**ARL8A ADP-ribosylation factor-like protein 8a, Arabidopsis thaliana [Q8VY57]**

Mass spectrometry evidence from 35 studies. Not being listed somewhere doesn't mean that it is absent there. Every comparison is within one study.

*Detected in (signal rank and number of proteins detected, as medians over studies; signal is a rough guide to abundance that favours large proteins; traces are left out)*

- leaf trichomes; rank 360 of 940 (1 study)
- cultured cells; rank 1000 of 5100 (2 studies, 980 to 1100)
- leaf epidermis (Arabidopsis thaliana with Fusarium graminearum); rank 890 of 3600 (1 study)
- leaf epidermis; rank 1000 of 3700 (1 study)
- leaf; rank 990 of 2900 (6 studies, 650 to 1700)
- shoot; rank 1400 of 5200 (4 studies, 1100 to 3100)
- cell suspension culture; rank 1400 of 4800 (1 study)
- rosette; rank 1500 of 4600 (2 studies, 1400 to 1500)
- seedling; rank 1600 of 3800 (9 studies, middle half 1400 to 2400)
- seed; rank 2400 of 7800 (1 study)
- whole plant; rank 2200 of 4600 (5 studies, 1200 to 2600)
- root; rank 2700 of 6600 (5 studies, 660 to 3300)

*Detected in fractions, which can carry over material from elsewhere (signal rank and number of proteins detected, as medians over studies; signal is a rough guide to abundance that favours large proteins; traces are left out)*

- leaf, Golgi apparatus; rank 170 of 730 (1 study)
- leaf, membranes; rank 630 of 2600 (1 study)

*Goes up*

- Arabidopsis thaliana Col-0 plants; nitrogen starvation vs control with nitrogen: quantified only in nitrogen starvation (n=4)

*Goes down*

- seeds of Arabidopsis thaliana accession Cvi-0 vs seeds of Arabidopsis thaliana accession Col-0; Cvi-0 vs Col-0, imbibed seeds, monosomal fraction: 2.5× (n=3)
- seeds of Arabidopsis thaliana accession Cvi-0 vs seeds of Arabidopsis thaliana accession Col-0; Cvi-0 vs Col-0, imbibed seeds, polysomal fraction: 3.5× (n=3)
- Arabidopsis thaliana plants; nitrogen starvation vs control with nitrogen, in atg8 nine-gene mutant: 4.2× (n=4)

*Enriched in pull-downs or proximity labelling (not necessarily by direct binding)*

- streptavidin pull-downs from roots of Arabidopsis thaliana seedlings fed biotin; CASP1-TurboID vs cytosolic TurboID: quantified only in CASP1-TurboID (n=3)